== psat1 – Phosphoserine aminotransferase in Danio rerio ==

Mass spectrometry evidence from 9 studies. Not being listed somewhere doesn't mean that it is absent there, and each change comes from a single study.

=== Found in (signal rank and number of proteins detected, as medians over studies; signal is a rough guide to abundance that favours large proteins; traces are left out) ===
- PAC2 cells [no. 62 of 6400 (1 study)]
- eye [no. 900 of 2700 (1 study)]
- larval trunk [no. 1300 of 5700 (1 study)]
- embryo [no. 1100 of 2700 (2 studies, 650 to 1500)]
- sperm [no. 1700 of 4700 (1 study)]
- endothelial cells [no. 1400 of 2000 (1 study)]

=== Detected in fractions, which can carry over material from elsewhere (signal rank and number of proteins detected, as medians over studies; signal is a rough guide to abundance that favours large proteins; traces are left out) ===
- lens, cortex [no. 410 of 1600 (1 study)]

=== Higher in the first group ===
- eif2b3 knockout vs wild type — deyolked whole zebrafish larvae — 1.7-fold (n=3)